# Streptomyces coelicolor SCO7323 (Anti-sigma factor antagonist)

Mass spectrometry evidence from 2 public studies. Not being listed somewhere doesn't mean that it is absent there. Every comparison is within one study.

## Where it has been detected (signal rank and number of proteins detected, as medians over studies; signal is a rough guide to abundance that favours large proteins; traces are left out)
• cultured cells [no. 580 of 2000 (2 studies, 67 to 1100)]

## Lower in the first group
• strain 2H1I vs wild type [Streptomyces coelicolor colonies grown on SFM agar]: quantified only in Wild type (n=3)
• strain 8H1B vs wild type [Streptomyces coelicolor colonies grown on SFM agar]: quantified only in Wild type (n=3)
• strain 9H1A vs wild type [Streptomyces coelicolor colonies grown on SFM agar]: quantified only in Wild type (n=3)
• strain 9H1B vs wild type [Streptomyces coelicolor colonies grown on SFM agar]: quantified only in Wild type (n=3)